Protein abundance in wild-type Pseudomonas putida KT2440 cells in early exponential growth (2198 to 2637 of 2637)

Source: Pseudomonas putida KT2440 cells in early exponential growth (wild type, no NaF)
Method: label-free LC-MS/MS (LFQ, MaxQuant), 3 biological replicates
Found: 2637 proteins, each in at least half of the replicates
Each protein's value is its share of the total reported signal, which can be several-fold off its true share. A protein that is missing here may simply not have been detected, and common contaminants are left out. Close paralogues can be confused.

2198. PP_4812, Putative 3-methyladenine DNA glycosylase | 24 ppm
2199. PP_4424, Uncharacterized HTH-type transcriptional regulator y4tD | 24 ppm
2200. peaE, Phenylacetaldehyde dehydrogenase | 24 ppm
2201. emrA, Multidrug efflux transport system-membrane fusion protein | 24 ppm
2202. PP_5160, DUF2059 domain-containing protein | 24 ppm
2203. yefM, Antitoxin | 24 ppm
2204. recD, RecBCD enzyme subunit RecD | 24 ppm
2205. yehX, ABC transporter ATP-binding subunit | 24 ppm
2206. PP_2742, Cupin_3 domain-containing protein | 24 ppm
2207. PP_1892, Dehydrogenase | 24 ppm
2208. fliA, RNA polymerase sigma factor FliA | 24 ppm
2209. PP_4906, HDOD domain-containing protein | 24 ppm
2210. aroP-II, Aromatic amino acid transport protein | 24 ppm
2211. hemO, Heme oxygenase | 24 ppm
2212. bioH, Pimeloyl-[acp] methyl ester esterase | 24 ppm
2213. PP_5173, RND efflux transporter | 24 ppm
2214. PP_2201, Hydrolase, alpha/beta fold family | 24 ppm
2215. thiL, Thiamine-monophosphate kinase | 23 ppm
2216. PP_1960, Tyr recombinase domain-containing protein | 23 ppm
2217. PP_3681, DNA helicase | 23 ppm
2218. sdaC, Serine:H+ symport permease, threonine-insensitive | 23 ppm
2219. glcG, Uncharacterized protein | 23 ppm
2220. PP_4888, Putative methyl-accepting chemotaxis transducer | 23 ppm
2221. yigZ, Putative ribosome-binding factor | 23 ppm
2222. copA-II, Copper resistance protein A | 23 ppm, detected in 2 of 3
2223. PP_1198, Transcriptional regulator, Cro/CI family (HigA antitoxin like) | 23 ppm
2224. phhR, HTH-type transcriptional regulatory protein TyrR | 23 ppm
2225. waaA, 3-deoxy-D-manno-octulosonic acid transferase | 23 ppm
2226. PP_1970, Putative Lipoprotein | 23 ppm
2227. PP_4596, Putative oxidoreductase | 23 ppm
2228. yoeB, Putative mRNA interferase YoeB | 23 ppm, detected in 2 of 3
2229. PP_4814, ATP-dependent protease La domain protein | 23 ppm
2230. PP_0914, GGDEF domain protein | 23 ppm
2231. fliL, Flagellar protein FliL | 23 ppm
2232. pilA, Pilin | 23 ppm
2233. PP_3088, ImpA_N domain-containing protein | 23 ppm
2234. recF, DNA replication and repair protein RecF | 23 ppm
2235. PP_3800, Periplasmic protein | 23 ppm
2236. PP_3669, Transcriptional regulator, LysR family | 23 ppm
2237. fliH, Flagellar assembly protein FliH | 23 ppm
2238. PP_1161, Putative Lipoprotein | 23 ppm
2239. mltF, Membrane-bound lytic murein transglycosylase F | 23 ppm
2240. PP_2951, Transcriptional regulator, TetR family | 23 ppm
2241. ispD, 2-C-methyl-D-erythritol 4-phosphate cytidylyltransferase | 23 ppm
2242. PP_3897, HIRAN domain-containing protein | 23 ppm
2243. PP_5378, Putative metal-binding protein | 23 ppm
2244. PP_1363, Tetratricopeptide repeat protein | 22 ppm
2245. PP_1898, MotA/TolQ/ExbB proton channel family protein | 22 ppm
2246. PP_3130, Mannan endo-1,4-beta-mannosidase | 22 ppm
2247. PP_4500, TrpH family protein | 22 ppm
2248. aceK, Isocitrate dehydrogenase kinase/phosphatase | 22 ppm
2249. PP_5023, Amino acid ABC transporter, permease protein | 22 ppm
2250. PP_0129, GGDEF domain protein | 22 ppm
2251. PP_5482, Uncharacterized protein | 22 ppm
2252. cobL, Precorrin-6Y C(5,15)-methyltransferase | 22 ppm
2253. PP_4334, ParA family protein | 22 ppm
2254. phr, Deoxyribodipyrimidine photolyase | 22 ppm
2255. PP_3857, Sialate O-acetylesterase domain-containing protein | 22 ppm
2256. PP_0830, Acetyltransferase, GNAT family | 22 ppm
2257. cadA-III, Cadmium translocating P-type ATPase | 22 ppm
2258. nhaP, NhaP-type Na+/H+ and K+/H+ antiporters | 22 ppm
2259. PP_2153, PilZ domain-containing protein | 22 ppm
2260. PP_3852, Sialidase domain-containing protein | 22 ppm
2261. PP_3898, Uncharacterized protein | 22 ppm
2262. rffE, UDP-N-acetylglucosamine-2-epimerase | 22 ppm
2263. PP_2912, Non-specific serine/threonine protein kinase | 22 ppm
2264. PP_0870, Putative Glycine betaine/carnitine/choline ABC transporter, periplasmic binding protein | 22 ppm
2265. PP_2343, Zeta_toxin domain-containing protein | 22 ppm
2266. yfcH, Conserved protein with NAD(P)-binding Rossmann-fold domain | 22 ppm
2267. pvdI, Non-ribosomal peptide synthetase (Subunit of ferribactin synthase) | 22 ppm
2268. PP_1274, Oxidoreductase, short-chain dehydrogenase/reductase family | 22 ppm, detected in 2 of 3
2269. ribB, 3,4-dihydroxy-2-butanone 4-phosphate synthase | 22 ppm
2270. recC, RecBCD enzyme subunit RecC | 22 ppm
2271. fdoH, Formate dehydrogenase iron-sulfur subunit | 21 ppm
2272. holA, DNA polymerase III subunit delta | 21 ppm
2273. PP_0307, LprI domain-containing protein | 21 ppm
2274. betT-I, Choline transporter | 21 ppm
2275. PP_3294, Universal stress protein family | 21 ppm
2276. PP_3525, FAD/FMN-containing dehydrogenase | 21 ppm
2277. flgA, Flagella basal body P-ring formation protein FlgA | 21 ppm, detected in 2 of 3
2278. oprB-III, Porin | 21 ppm
2279. PP_2533, D-isomer specific 2-hydroxyacid dehydrogenase family protein | 21 ppm
2280. csiR, DNA-binding transcriptional repressor | 21 ppm
2281. PP_2873, UPF0145 protein PP_2873 | 21 ppm
2282. yeaD, Putative glucose-6-phosphate 1-epimerase | 21 ppm
2283. hemD, Uroporphyrinogen-III synthase | 21 ppm, detected in 2 of 3
2284. PP_4230, NTP_transf_3 domain-containing protein | 21 ppm, detected in 2 of 3
2285. cca, Multifunctional CCA protein | 21 ppm
2286. pvdO, Pyoverdine biosynthesis related protein | 21 ppm
2287. PP_3553, AMP-binding domain protein | 21 ppm
2288. acoC, Dihydrolipoyllysine-residue acetyltransferase component of acetoin cleaving system | 20 ppm
2289. PP_4020, Putative Oxidoreductase | 20 ppm
2290. PP_5583, Uncharacterized protein | 20 ppm
2291. gltR-II, DNA-binding response regulator | 20 ppm
2292. pduO, Corrinoid adenosyltransferase | 20 ppm
2293. flgL, Flagellar hook-associated protein FlgL | 20 ppm
2294. PP_2161, Chromosome partitioning protein ParA | 20 ppm, detected in 2 of 3
2295. ftsQ, Cell division protein FtsQ | 20 ppm
2296. PP_2436, Transcriptional regulator, LysR family | 20 ppm
2297. def2, Peptide deformylase 2 | 20 ppm
2298. PP_1716, Transcriptional regulator, Cro/CI family | 20 ppm
2299. PP_1120, Uncharacterized protein | 20 ppm
2300. PP_5147, Hydrolase, haloacid dehalogenase-like family | 20 ppm
2301. PP_3968, Histidine kinase | 20 ppm
2302. PP_3738, Putative Transcriptional regulator VanR | 20 ppm
2303. ccmG, Holocytochrome c synthetase subunit | 20 ppm
2304. hslR, Heat shock protein 15 | 20 ppm
2305. PP_3835, Histidine kinase | 20 ppm
2306. PP_1585, Putative Antidote protein | 20 ppm
2307. PP_1642, DNA-3-methyladenine glycosylase I | 20 ppm
2308. sfsA, Sugar fermentation stimulation protein homolog | 20 ppm
2309. PP_3340, Putative TonB-dependent receptor | 19 ppm
2310. PP_0337, Sensory box protein | 19 ppm
2311. yhdZ, Putative amino acid ABC transporter-ATP-binding subunit | 19 ppm
2312. PP_1627, Uncharacterized protein | 19 ppm
2313. PP_3186, Aminopyrimidine aminohydrolase | 19 ppm
2314. PP_3367, Hydrolase_4 domain-containing protein | 19 ppm
2315. PP_4249, DLH domain-containing protein | 19 ppm
2316. calB, Aldehyde dehydrogenase | 19 ppm
2317. PP_4197, Transcriptional regulator, GntR family | 19 ppm
2318. PP_3092, DotU domain-containing protein | 19 ppm
2319. PP_3798, Thiamine pyrophosphate-binding protein | 19 ppm
2320. wspC, Probable biofilm formation methyltransferase WspC | 19 ppm
2321. mscMB, Mechanosensitive channel of miniconductance | 19 ppm
2322. PP_4396, Flagellar biosynthesis protein FlgN | 19 ppm
2323. pilG, Protein PilG | 19 ppm
2324. PP_5551, Uncharacterized protein | 19 ppm
2325. tusA-I, Sulfurtransferase | 19 ppm
2326. PP_2277, ApeA_NTD1 domain-containing protein | 19 ppm
2327. gluQ, Glutamyl-Q tRNA(Asp) synthetase | 19 ppm
2328. fdhD, Sulfur carrier protein FdhD | 19 ppm
2329. PP_3136, Serine acetyltransferase | 19 ppm
2330. opgH, Glucans biosynthesis glucosyltransferase H | 19 ppm
2331. yliI, Aldose sugar dehydrogenase | 19 ppm
2332. PP_4775, Glycine zipper family protein | 19 ppm
2333. PP_3517, DUF2950 domain-containing protein | 19 ppm
2334. PP_0749, Uncharacterized protein | 19 ppm
2335. PP_0182, Uncharacterized protein | 19 ppm, detected in 2 of 3
2336. PP_0580, MaoC domain protein | 19 ppm
2337. PP_4942, GNAT family N-acetyltransferase | 18 ppm
2338. PP_1451, YkuD domain-containing protein | 18 ppm
2339. PP_4916, Putative esterase | 18 ppm
2340. PP_4497, Segregation and condensation protein B | 18 ppm
2341. PP_0090, DUF1161 domain-containing protein | 18 ppm
2342. dkgB, 2,5-diketo-D-gluconate reductase | 18 ppm
2343. PP_2989, Oxidoreductase, short chain dehydrogenase/reductase family | 18 ppm
2344. PP_2921, AHS1 domain-containing protein | 18 ppm
2345. PP_2716, Protein-tyrosine-phosphatase | 18 ppm
2346. PP_2540, Oxidoreductase, short-chain dehydrogenase/reductase family | 18 ppm
2347. yegH, Putative transporter | 18 ppm
2348. PP_0574, DNA-binding response regulator, LuxR family | 18 ppm
2349. PP_3651, Histidine kinase | 18 ppm
2350. PP_3140, Glycosyl transferase, group 2 family protein | 18 ppm
2351. PP_4819, Znf/thioredoxin_put domain-containing protein | 18 ppm
2352. PP_2352, Cell division protein ZapE | 18 ppm
2353. acoA, Acetoin:2,6-dichlorophenolindophenol oxidoreductase subunit alpha | 18 ppm
2354. PP_1725, Nucleotide pyrophosphatase | 18 ppm, detected in 2 of 3
2355. PP_2305, PNPLA domain-containing protein | 18 ppm
2356. PP_5541, Uncharacterized protein | 18 ppm
2357. PP_1501, Lipoprotein | 17 ppm
2358. PP_3501, Transposase | 17 ppm
2359. PP_1152, Putative membrane fusion efflux protein | 17 ppm
2360. PP_4319, Lipoprotein | 17 ppm
2361. tctD, Transcriptional regulatory protein tctD | 17 ppm
2362. mnaT, L-amino acid N-acyltransferase | 17 ppm
2363. PP_0509, Uncharacterized protein | 17 ppm
2364. PP_0291, DUF2164 domain-containing protein | 17 ppm
2365. PP_0982, Lipopolysaccharide export system permease protein LptF | 17 ppm
2366. xseB, Exodeoxyribonuclease 7 small subunit | 17 ppm
2367. ldcC, Lysine decarboxylase | 17 ppm
2368. PP_4668, Transcriptional regulator, LysR family | 17 ppm, detected in 2 of 3
2369. motB, Flagellar motor rotation protein | 17 ppm
2370. mutM, Formamidopyrimidine-DNA glycosylase | 17 ppm
2371. pcaB, 3-carboxy-cis,cis-muconate cycloisomerase | 17 ppm
2372. PP_3383, Gluconate 2-dehydrogenase flavoprotein subunit | 17 ppm
2373. yhjG, Uncharacterized protein YhjG | 17 ppm
2374. PP_1359, Membrane protein FxsA | 17 ppm
2375. PP_0148, CENP-V/GFA domain-containing protein | 17 ppm, detected in 2 of 3
2376. PP_2032, Putative ATPase | 17 ppm
2377. PP_1109, Transcriptional regulator, GntR family | 17 ppm
2378. PP_2173, Transcriptional regulator, AraC family | 16 ppm
2379. PP_3114, Transposase | 16 ppm
2380. PP_3758, Histidine kinase | 16 ppm
2381. PP_3534, Transcriptional regulator, LysR family | 16 ppm
2382. trmK, tRNA (Adenine(22)-N(1))-methyltransferase | 16 ppm
2383. PP_2865, Transcriptional regulator, LysR family | 16 ppm
2384. PP_4316, D-isomer specific 2-hydroxyacid dehydrogenase family protein | 16 ppm
2385. PP_4941, Uncharacterized protein | 16 ppm, detected in 2 of 3
2386. PP_2347, DNA-binding response regulator | 16 ppm
2387. cheB3, Protein-glutamate methylesterase/protein-glutamine glutaminase of group 3 operon | 16 ppm
2388. PP_2245, Transcriptional regulator, Cro/CI family | 16 ppm
2389. PP_1497, Transcriptional regulator, TetR family | 16 ppm
2390. PP_1062, MutT/nudix family protein | 16 ppm
2391. mrdA-II, Peptidoglycan D,D-transpeptidase MrdA | 16 ppm
2392. folK, 2-amino-4-hydroxy-6-hydroxymethyldihydropteridine pyrophosphokinase | 16 ppm
2393. PP_5175, HlyD family secretion protein | 16 ppm
2394. PP_3757, Chemotaxis protein CheY | 16 ppm
2395. PP_4199, Putative Lipoprotein | 16 ppm, detected in 2 of 3
2396. PP_2700, Glutathione-dependent peroxiredoxin | 16 ppm
2397. PP_0904, InaA protein | 16 ppm
2398. PP_2447, Peptidase C39 family protein | 16 ppm
2399. PP_0738, Short-chain dehydrogenase | 16 ppm
2400. PP_1748, Osmoprotectant NAGGN system M42 family peptidase | 16 ppm
2401. PP_1491, CheW domain protein | 16 ppm
2402. PP_2882, 2-hydroxychromene-2-carboxylate isomerase | 16 ppm
2403. PP_0423, BPL/LPL catalytic domain-containing protein | 15 ppm
2404. PP_1183, Enterobactin synthase component D | 15 ppm
2405. flgM, Negative regulator of flagellin synthesis | 15 ppm
2406. PP_3528, Putative ABC transporter, periplasmic substrate-binding protein | 15 ppm
2407. PP_1680, Alpha-ribazole-5-phosphate phosphatase | 15 ppm
2408. betI, HTH-type transcriptional regulator BetI | 15 ppm
2409. PP_4100, Transcriptional regulator, Cro/CI family | 15 ppm
2410. PP_0319, Cell division protein ZapA | 15 ppm
2411. PP_5037, Outer membrane lipoprotein Blc | 15 ppm
2412. PP_2307, CHAD domain-containing protein | 15 ppm
2413. PP_3087, Putative excinuclease ABC subunit A | 15 ppm
2414. PP_2175, Putative 3-oxoacyl-(Acyl-carrier-protein) reductase | 15 ppm
2415. PP_0375, Prolyl oligopeptidase family protein | 15 ppm
2416. dgcB, Putative dimethylglycine dehydrogenase subunit | 15 ppm
2417. fruA, Fructose PTS permease-IIBC component | 15 ppm
2418. PP_2086, CrfX protein | 15 ppm
2419. aldB-II, Aldehyde dehydrogenase | 15 ppm
2420. htrG, Putative signal transduction protein | 15 ppm
2421. ihfA, Integration host factor subunit alpha | 15 ppm
2422. PP_5493, Uncharacterized protein | 15 ppm
2423. PP_0910, Cytochrome c domain-containing protein | 15 ppm
2424. PP_3484, Response regulator receiver protein | 15 ppm
2425. modR, Molybdate transport regulator | 15 ppm
2426. rbsD, D-ribose pyranase | 15 ppm
2427. priA, Primosomal protein N | 15 ppm
2428. PP_4769, NYN domain-containing protein | 15 ppm
2429. PP_4914, Putative phytase-like protein | 15 ppm
2430. PP_2959, Alkylhydroperoxidase AhpD domain protein | 15 ppm
2431. PP_5410, Transcriptional regulator, DeoR family | 14 ppm
2432. rppH, RNA pyrophosphohydrolase | 14 ppm
2433. PP_4308, Transcriptional regulator, AsnC family | 14 ppm
2434. PP_5698, 3-phosphoglycerate kinase | 14 ppm
2435. PP_2562, Isochorismatase domain-containing protein | 14 ppm, detected in 2 of 3
2436. trxC, Thioredoxin 2 | 14 ppm
2437. PP_3994, Putative tRNA 5-methylaminomethyl-2-thiouridine synthase (TusC-like) | 14 ppm
2438. earP, Protein-arginine rhamnosyltransferase | 14 ppm, detected in 2 of 3
2439. PP_4971, Membrane-bound lytic murein transglycosylase A | 14 ppm, detected in 2 of 3
2440. PP_2023, Glutathione S-transferase family protein | 14 ppm
2441. selB, Selenocysteyl-tRNA-specific translation elongation factor | 14 ppm
2442. ybbA, Putative ABC transporter-ATP binding subunit | 14 ppm, detected in 2 of 3
2443. PP_0334, Transposase | 14 ppm
2444. hisM, Histidine / lysine / arginine / ornithine ABC transporter-permease subunit | 14 ppm
2445. PP_2421, Acetyltransferase, GNAT family | 14 ppm
2446. PP_3557, Methyl-accepting chemotaxis transducer | 14 ppm
2447. PP_3526, Transcriptional regulator, AraC family | 14 ppm
2448. PP_3174, Putative Oxidoreductase | 14 ppm
2449. PP_2037, Putative Aldolase | 14 ppm
2450. PP_0508, Zinc-binding protein | 14 ppm
2451. PP_3545, Histidine kinase | 14 ppm, detected in 2 of 3
2452. pde, 3,5-cyclic-nucleotide phosphodiesterase | 14 ppm
2453. estP, Esterase EstP | 14 ppm, detected in 2 of 3
2454. PP_3102, Tsi6 domain-containing protein | 14 ppm
2455. PP_1923, DUF4393 domain-containing protein | 14 ppm, detected in 2 of 3
2456. PP_2005, CN hydrolase domain-containing protein | 14 ppm
2457. PP_3325, Putative Outer membrane ferric siderophore receptor | 14 ppm
2458. hscB, Co-chaperone protein HscB homolog | 14 ppm
2459. atnUDX, NUDIX hydrolase | 14 ppm
2460. kdpE, Two-component system DNA-binding response activator KdpE | 14 ppm
2461. ftsX, Cell division protein FtsX | 14 ppm
2462. PP_4987, Putative Chemotaxis protein | 14 ppm
2463. PP_4543, N-acetyltransferase | 13 ppm
2464. crp, DNA-binding transcriptional dual regulator | 13 ppm
2465. rnpA, Ribonuclease P protein component | 13 ppm
2466. pet, Aminopyrimidine aminohydrolase | 13 ppm
2467. holC, DNA polymerase III subunit chi | 13 ppm
2468. PP_4345, Transcriptional regulator, GntR family | 13 ppm
2469. PP_4839, Putative iron-regulated membrane protein | 13 ppm
2470. dauA, Catabolic D-arginine dehydrogenase, FAD-dependent | 13 ppm
2471. PP_3709, Uncharacterized protein | 13 ppm
2472. copB-II, Copper resistance protein B | 13 ppm
2473. PP_1146, Lipoprotein | 13 ppm
2474. PP_5221, UPF0178 protein PP_5221 | 13 ppm
2475. PP_5322, Putative metal ion transporter | 13 ppm
2476. PP_5140, Transcriptional regulator, MerR family | 13 ppm
2477. cobM, Precorrin-4 C(11)-methyltransferase | 13 ppm
2478. PP_1849, Uncharacterized protein | 13 ppm, detected in 2 of 3
2479. PP_3319, Sensory box protein/GGDEF domain protein | 13 ppm
2480. PP_2041, Transcriptional regulator, LysR family | 13 ppm
2481. pvdE, Pyoverdine ABC export system, fused ATPase and permease components | 13 ppm
2482. PP_4551, Hydrolase, alpha/beta fold family | 13 ppm
2483. PP_2088, RNA polymerase sigma factor SigX | 13 ppm
2484. PP_2990, Transcriptional regulator, MerR family | 13 ppm
2485. algE, Alginate production protein AlgE | 13 ppm
2486. PP_1253, Transcriptional regulator, ArsR family | 13 ppm
2487. PP_2349, CBS domain protein | 12 ppm
2488. kinB, Histidine kinase | 12 ppm
2489. slyX, Protein SlyX homolog | 12 ppm, detected in 2 of 3
2490. PP_5174, Efflux membrane fusion protein, RND family | 12 ppm
2491. PP_0163, Putative transcriptional regulator | 12 ppm
2492. PP_4629, Sensory box protein | 12 ppm
2493. PP_1852, Putative enoyl-[acyl-carrier-protein] reductase (NADPH, B-specific) | 12 ppm
2494. PP_0333, Zn_protease domain-containing protein | 12 ppm
2495. PP_3901, DUF1654 domain-containing protein | 12 ppm
2496. PP_5019, Ribosomal RNA small subunit methyltransferase E | 12 ppm
2497. paaE, Ring 1,2-phenylacetyl-CoA epoxidase, reductase subunit | 12 ppm
2498. PP_4114, ATP-binding protein | 12 ppm
2499. glnL, Histidine kinase | 12 ppm
2500. PP_3634, Putative acetyltransferase, GNAT family | 12 ppm
2501. PP_3983, Uncharacterized protein | 12 ppm
2502. PP_3171, Bac_luciferase domain-containing protein | 12 ppm, detected in 2 of 3
2503. bluB, 5,6-dimethylbenzimidazole synthase | 12 ppm, detected in 2 of 3
2504. PP_5526, Uncharacterized protein | 12 ppm
2505. PP_0770, PemI-like protein | 12 ppm, detected in 2 of 3
2506. PP_4468, Transcriptional regulator, Cro/CI family | 12 ppm
2507. mdtB, Multidrug efflux transport system-membrane subunit | 12 ppm, detected in 2 of 3
2508. PP_1273, Putative Multidrug efflux MFS outer membrane protein | 12 ppm
2509. dsbD-I, Thiol:disulfide interchange protein DsbD | 12 ppm, detected in 2 of 3
2510. PP_0251, acidPPc domain-containing protein | 12 ppm
2511. PP_5677, Uncharacterized protein | 12 ppm
2512. hrpB, ATP-dependent helicase HrpB | 12 ppm
2513. fliF, Flagellar M-ring protein | 12 ppm
2514. acoB, Acetoin:2,6-dichlorophenolindophenol oxidoreductase subunit beta | 11 ppm
2515. tusA, Sulfur carrier protein TusA | 11 ppm, detected in 2 of 3
2516. mobA, Molybdenum cofactor guanylyltransferase | 11 ppm
2517. gltK, Glutamate / aspartate ABC transporter-permease subunit | 11 ppm
2518. sbp-II, Sulfate ABC transporter | 11 ppm
2519. PP_3097, Type VI secretion system baseplate subunit TssF | 11 ppm
2520. PP_1712, Uncharacterized protein | 11 ppm
2521. PP_5624, Uncharacterized protein | 11 ppm
2522. PP_2938, Peroxiredoxin | 11 ppm
2523. PP_0429, Oxidoreductase, short chain dehydrogenase/reductase family | 11 ppm
2524. PP_5611, Putative transcriptional regulator | 11 ppm
2525. PP_0143, DUF2914 domain-containing protein | 11 ppm
2526. PP_5432, DUF2789 domain-containing protein | 11 ppm
2527. PP_0505, DUF3299 domain-containing protein | 11 ppm
2528. PP_2744, Phosphoribosyl pyrophosphate synthase | 11 ppm
2529. PP_1839, Uncharacterized protein | 11 ppm
2530. PP_3425, Efflux transporter RND family, MFP subunit | 11 ppm, detected in 2 of 3
2531. PP_0144, Metalloprotease, insulinase family | 11 ppm
2532. PP_1452, MutT/nudix family protein | 11 ppm, detected in 2 of 3
2533. queG, Epoxyqueuosine reductase | 11 ppm, detected in 2 of 3
2534. PP_3824, Lipoprotein | 11 ppm
2535. tnpT-II, Putative cointegrate resolution protein T Tn4652 | 10 ppm, detected in 2 of 3
2536. pntB, NAD(P) transhydrogenase subunit beta | 10 ppm
2537. gcvH1, Glycine cleavage system H protein 1 | 10 ppm, detected in 2 of 3
2538. PP_1683, Transcriptional regulator, MarR family | 10 ppm, detected in 2 of 3
2539. PP_3750, Transcriptional regulator, GntR family | 10 ppm, detected in 2 of 3
2540. PP_3797, Peptidase | 10 ppm
2541. PP_3546, Histidine kinase | 10 ppm
2542. PP_5455, Peptidase_M15_3 domain-containing protein | 10 ppm
2543. PP_0800, Fe-S oxidoreductase | 10 ppm
2544. pcaJ, 3-oxoadipate CoA-transferase subunit B | 10 ppm
2545. betT-III, Choline/carnitine/betaine transporter BetTC | 10 ppm, detected in 2 of 3
2546. recN, DNA repair protein RecN | 10 ppm
2547. PP_1067, Histidine kinase | 10 ppm, detected in 2 of 3
2548. PP_3811, Transcriptional regulator, LysR family | 9.9 ppm, detected in 2 of 3
2549. PP_5732, Putative metal-binding protein | 9.7 ppm, detected in 2 of 3
2550. PP_2372, Putative Periplasmic sugar-binding protein | 9.7 ppm
2551. PP_4311, Putative D-amino acid dehydrogenase 2 small subunit | 9.7 ppm, detected in 2 of 3
2552. PP_1201, VirJ domain-containing protein | 9.6 ppm, detected in 2 of 3
2553. PP_5480, Lipoprotein | 9.4 ppm
2554. PP_3694, Mrr_cat domain-containing protein | 9.3 ppm
2555. PP_0384, Transcriptional regulator, AsnC family | 9.3 ppm
2556. tusE, Sulfurtransferase | 9.2 ppm, detected in 2 of 3
2557. PP_4146, Peptide ABC transporter, periplamic peptide-binding protein | 9.2 ppm
2558. cobC, Threonine-phosphate decarboxylase | 9.1 ppm, detected in 2 of 3
2559. PP_1737, ABC transporter | 9.1 ppm
2560. PP_0180, Putative cytochrome c family protein | 9.1 ppm
2561. PP_3192, YheO domain-containing protein | 9 ppm, detected in 2 of 3
2562. dppB, Dipeptide ABC transporter-putative membrane subunit | 8.8 ppm
2563. PP_1459, CBS domain protein | 8.7 ppm
2564. PP_1885, Uncharacterized protein | 8.6 ppm, detected in 2 of 3
2565. lysA-I, Diaminopimelate decarboxylase | 8.5 ppm, detected in 2 of 3
2566. envZ, Histidine kinase | 8.5 ppm, detected in 2 of 3
2567. wbpM, Polysaccharide biosynthesis protein | 8.5 ppm
2568. rnz, Ribonuclease Z | 8.4 ppm
2569. PP_0862, PKHD-type hydroxylase PP_0862 | 8.2 ppm, detected in 2 of 3
2570. ada, Fused O(6)-alkylguanine DNA alkyltransferase-transcriptional activator | 8.2 ppm
2571. PP_2652, Putative Hydratase/decarboxylase | 8 ppm
2572. ccoN-II, Cytochrome-c oxidase | 8 ppm
2573. lhgO, L-2-hydroxyglutarate oxidase | 8 ppm
2574. PP_3704, Uncharacterized protein | 7.9 ppm, detected in 2 of 3
2575. PP_1503, DUF4398 domain-containing protein | 7.9 ppm
2576. ygiD, 4,5-DOPA-dioxygenase | 7.8 ppm, detected in 2 of 3
2577. aruI, Putative 2-ketoarginine decarboxylase AruI | 7.8 ppm
2578. asnB, Asparagine synthetase | 7.7 ppm
2579. PP_0887, Histidine kinase | 7.7 ppm
2580. PP_2031, DUF58 domain-containing protein | 7.7 ppm
2581. PP_4662, ABM domain-containing protein | 7.7 ppm, detected in 2 of 3
2582. PP_1697, Transcriptional regulator, GntR family | 7.5 ppm
2583. PP_0134, BON domain-containing protein | 7.5 ppm
2584. PP_3505, VWFA domain-containing protein | 7.2 ppm, detected in 2 of 3
2585. PP_3977, Uncharacterized protein | 7.2 ppm
2586. PP_2019, Putative multidrug efflux transporter, RND family | 7.2 ppm
2587. recB, RecBCD enzyme subunit RecB | 6.9 ppm, detected in 2 of 3
2588. PP_2525, ATPase AAA-type core domain-containing protein | 6.8 ppm
2589. PP_1959, Uncharacterized protein | 6.8 ppm, detected in 2 of 3
2590. PP_1854, GreA_GreB domain-containing protein | 6.8 ppm, detected in 2 of 3
2591. PP_2597, TetR family transcriptional regulator | 6.8 ppm, detected in 2 of 3
2592. ybhD, Putative DNA-binding transcriptional regulator | 6.8 ppm, detected in 2 of 3
2593. norR, DNA-binding transcriptional dual regulator (NO) | 6.6 ppm
2594. PP_2036, Putative 4-hydroxy-tetrahydrodipicolinate synthase | 6.6 ppm
2595. ribAB-II, 3,4-dihydroxy-2-butanone 4-phosphate synthase | 6.6 ppm, detected in 2 of 3
2596. mazG, Modified nucleoside triphosphate pyrophosphohydrolase | 6.5 ppm, detected in 2 of 3
2597. PP_4548, Putative Oxidoreductase | 6.4 ppm
2598. PP_0051, Putative sigma-54 dependent transcriptional regulator | 6.4 ppm, detected in 2 of 3
2599. PP_0790, Inner membrane protein AmpE | 6.3 ppm, detected in 2 of 3
2600. pcaI, 3-oxoadipate CoA-transferase | 6.3 ppm
2601. PP_2481, ABM domain-containing protein | 6.2 ppm, detected in 2 of 3
2602. PP_2922, Urea amidolyase-related protein | 6 ppm, detected in 2 of 3
2603. PP_1957, Oxidoreductase, Pdr/VanB family | 5.9 ppm, detected in 2 of 3
2604. PP_5700, Ribosomal subunit interface protein | 5.8 ppm
2605. PP_2170, Chorismate mutase | 5.8 ppm
2606. oprB-II, Porin | 5.7 ppm, detected in 2 of 3
2607. ilvA-I, L-threonine dehydratase | 5.4 ppm
2608. PP_1393, Putative transcriptional regulator | 5.1 ppm, detected in 2 of 3
2609. PP_3411, DUF1272 domain-containing protein | 5.1 ppm
2610. wbpV, UDP-sugar epimerase | 5 ppm, detected in 2 of 3
2611. gacS, Histidine kinase | 5 ppm, detected in 2 of 3
2612. moaB-II, Molybdenum cofactor biosynthesis protein B | 5 ppm
2613. PP_1829, Hydrolase, alpha/beta fold family | 4.7 ppm, detected in 2 of 3
2614. pfpI, Protease PfpI | 4.7 ppm, detected in 2 of 3
2615. PP_5266, Putative acetyl-CoA hydrolase family protein | 4.7 ppm, detected in 2 of 3
2616. PP_0093, Putative zinc protease protein | 4.6 ppm
2617. PP_4398, Major facilitator family transporter | 4.5 ppm, detected in 2 of 3
2618. PP_5618, Putative Cro/CI transcriptional regulator | 4.4 ppm, detected in 2 of 3
2619. kefA, Mechanosensitive channel protein, intermediate (Smaller, MscS-like) conductance, K+ efflux | 4.4 ppm, detected in 2 of 3
2620. PP_4289, Cytochrome c domain-containing protein | 4.2 ppm
2621. PP_4470, Putative transcriptional regulator (Arc domain-containing) | 4 ppm
2622. PP_2264, Putative Sugar ABC transporter, periplasmic sugar-binding protein | 3.8 ppm, detected in 2 of 3
2623. paaK, Phenylacetate-coenzyme A ligase | 3.8 ppm
2624. PP_3705, Uncharacterized protein | 3.3 ppm
2625. PP_4547, Putative Glutamine synthetase | 3.1 ppm, detected in 2 of 3
2626. rluE, Pseudouridine synthase | 3 ppm
2627. PP_1144, Diguanylate phosphodiesterase | 3 ppm, detected in 2 of 3
2628. PP_5390, DUF2933 domain-containing protein | 2.4 ppm, detected in 2 of 3
2629. ubiA, 4-hydroxybenzoate octaprenyltransferase | 2.1 ppm
2630. PP_2962, Alcohol dehydrogenase, zinc-containing | 2.1 ppm, detected in 2 of 3
2631. xerD, Tyrosine recombinase XerD | 2 ppm, detected in 2 of 3
2632. PP_0741, DUF1722 domain-containing protein | 1.8 ppm
2633. phnN, Ribose 1,5-bisphosphate phosphokinase PhnN | 1.7 ppm
2634. yjbB, Na+/Pi-cotransporter | 1.2 ppm, detected in 2 of 3
2635. PP_2172, Glycine-rich protein | 0.88 ppm, detected in 2 of 3
2636. PP_5562, Uncharacterized protein | 0.83 ppm, detected in 2 of 3
2637. algD, GDP-mannose 6-dehydrogenase | 0.31 ppm